## Mus musculus Gpc5 – Glypican-5

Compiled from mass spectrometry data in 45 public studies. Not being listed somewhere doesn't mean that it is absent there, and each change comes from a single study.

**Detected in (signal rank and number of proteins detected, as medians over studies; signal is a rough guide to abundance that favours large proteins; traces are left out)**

* cerebrospinal fluid: #910 of 1900 (3 studies, 680 to 970)
* dentate gyrus: #2000 of 4700 (1 study)
* thalamus: #3600 of 8800 (1 study)
* hippocampal neurons: #3600 of 8000 (1 study)
* cerebral cortex: #3400 of 6900 (6 studies, 2100 to 4100)
* astrocytes: #3300 of 6200 (1 study)
* hypothalamus: #3700 of 7100 (3 studies, 2400 to 3700)
* hippocampus: #3400 of 5900 (14 studies, middle half 3000 to 3900)
* prefrontal cortex: #3600 of 6400 (1 study)
* striatum: #4100 of 8300 (2 studies, 4100 to 4200)
* primary neurons: #4700 of 9200 (1 study)
* brain: #4200 of 6600 (11 studies, middle half 3400 to 4500)
* liver: #7200 of 11000 (1 study)

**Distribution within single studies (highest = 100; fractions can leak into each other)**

* brain 100, liver 40, kidney 28

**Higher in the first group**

* pexidartinib (PLX3397) microglia depletion vs untreated control [cerebrospinal fluid of 3-month-old C57BL/6J mice]: 3.1× (n=9)

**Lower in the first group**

* CMTR1 conditional knockout (Emx1-Cre) vs wild type [hippocampus of 10-week-old male mice]: 1.4× (n=4)

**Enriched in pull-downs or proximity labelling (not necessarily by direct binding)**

* anti-CAMKV IP vs no-antibody control [immunoprecipitates from mouse hippocampus]: quantified only in anti-CAMKV (n=2)
* anti-α1 IP vs anti-Gria2/3 control IP [immunoprecipitates from mouse olfactory bulb extract]: quantified only in OB α1 IP (n=4)

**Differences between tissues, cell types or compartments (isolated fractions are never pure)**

* dorsal spinal cord vs dorsal root ganglia [Mus musculus]: quantified only in Spinal cord (n=6)
* kidney vs brain [Mus musculus]: 3.6× lower (n=2)
* liver vs brain [Mus musculus]: 2.5× lower (n=2)